Title: Human ovarian cancer cell lysate proteins captured by biotinylated lncRNA vA-202 (ANAPC1P2) versus streptavidin beads alone

vA-202, annotated as ANAPC1P2, is a long non-coding RNA transcribed from a pseudogene related to the anaphase-promoting complex subunit APC1. Biotin-labelled vA-202 was made by in vitro transcription and incubated with whole-cell lysate from human ovarian cancer epithelial cells. RNA–protein complexes were then captured on streptavidin magnetic beads. Proteins bound to the RNA bait are compared with those retained by beads incubated without any RNA.

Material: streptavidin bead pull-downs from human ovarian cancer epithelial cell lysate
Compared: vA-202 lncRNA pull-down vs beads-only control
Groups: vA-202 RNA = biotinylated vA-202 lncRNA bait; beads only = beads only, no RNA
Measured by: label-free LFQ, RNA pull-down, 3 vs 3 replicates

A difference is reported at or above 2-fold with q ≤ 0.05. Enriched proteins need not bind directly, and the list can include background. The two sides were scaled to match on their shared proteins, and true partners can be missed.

Of 323 proteins tested, 92 were enriched.

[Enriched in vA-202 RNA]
HNRNPAB: 710×, q=0.002; HNRNPL: 260×, q=0.004; ILF2: 150×, q=0.007; HNRNPC: 120×, q=0.003; HNRNPA0: 50×, q=0.01; PABPC4: 44×, q=0.009; U2AF2: 42×, q=0.03; HNRNPR: 27×, q=0.009; MATR3: 27×, q=0.009; HNRNPA1/HNRNPA1L2/HNRNPA1L3: 22×, q=0.04; U2AF1: 21×, q=0.01; RPL26: 19×, q=0.02.

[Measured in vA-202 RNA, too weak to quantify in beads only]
SSB: 3/3 replicates; YBX3: 3/3 replicates; IGF2BP2: 3/3 replicates; H1-5: 3/3 replicates; RALY: 3/3 replicates; EIF2AK2: 3/3 replicates; RBMX/RBMXL1: 3/3 replicates; PRKRA: 3/3 replicates; DHX30: 3/3 replicates; H1-10: 3/3 replicates; SRSF2/SRSF8: 3/3 replicates; PURA: 3/3 replicates; DDX21: 3/3 replicates; FUBP1: 3/3 replicates; KHSRP: 3/3 replicates; RBMS1: 3/3 replicates; GRSF1: 3/3 replicates; HNRNPUL1: 3/3 replicates; HNRNPDL: 3/3 replicates; PURB: 3/3 replicates; ADAR: 3/3 replicates; HP1BP3: 3/3 replicates; TIAL1: 3/3 replicates; C11orf98: 3/3 replicates; DNAJC9: 3/3 replicates; ALYREF: 3/3 replicates; H1-0: 3/3 replicates; TARBP2: 3/3 replicates.
SRSF7: 3/3 replicates; IGF2BP3: 3/3 replicates; PUF60: 3/3 replicates; MRPL12: 3/3 replicates; PABPN1/BCL2L2: 3/3 replicates; KARS1: 3/3 replicates; RBMS2: 3/3 replicates; DKC1: 3/3 replicates; DICER1: 3/3 replicates; RPL9: 3/3 replicates; SRP68: 3/3 replicates; MRPL49: 3/3 replicates; RBBP4: 3/3 replicates; ZFR: 3/3 replicates; ZNF326: 3/3 replicates; STAU2: 3/3 replicates; RBM39: 3/3 replicates; PDCD11: 3/3 replicates; SF3B1: 3/3 replicates; MOV10: 3/3 replicates; SF3B3: 3/3 replicates; SF3B2: 3/3 replicates; GNL3: 3/3 replicates; LYAR: 3/3 replicates; PHAX: 3/3 replicates; DHX15: 3/3 replicates; SNRPA1: 3/3 replicates; TRIM28: 3/3 replicates.
STRAP: 3/3 replicates; RSL1D1: 3/3 replicates; DAP3: 3/3 replicates; HNRNPUL2: 3/3 replicates; NOP56: 3/3 replicates; CIRBP: 3/3 replicates; DIMT1: 3/3 replicates; MRPS23: 3/3 replicates; ADARB1: 3/3 replicates; PHGDH: 3/3 replicates; PRPF4: 3/3 replicates; ZC3H7A: 3/3 replicates; EPRS1: 3/3 replicates; LSM8: 3/3 replicates; SQSTM1: 3/3 replicates; CDC5L: 3/3 replicates; MRPS22: 3/3 replicates; TBL1XR1: 3/3 replicates; SRP72: 3/3 replicates; ISY1: 3/3 replicates; SF3B6: 3/3 replicates; BAG2: 3/3 replicates; TOP1: 3/3 replicates; PCK2: 3/3 replicates.

The enriched proteins are almost all RNA-binding: heterogeneous nuclear ribonucleoproteins (HNRNPAB, HNRNPL, HNRNPC, HNRNPA1), splicing factors such as U2AF1 and U2AF2, ILF2, and the double-stranded RNA binders EIF2AK2 (PKR) and PRKRA. Because the reference is beads without RNA rather than an unrelated RNA, many of these proteins may bind any in vitro transcript of similar length and structure, not vA-202 specifically. Linker histones H1.5 and H1.10 also appear, probably through general affinity for nucleic acids.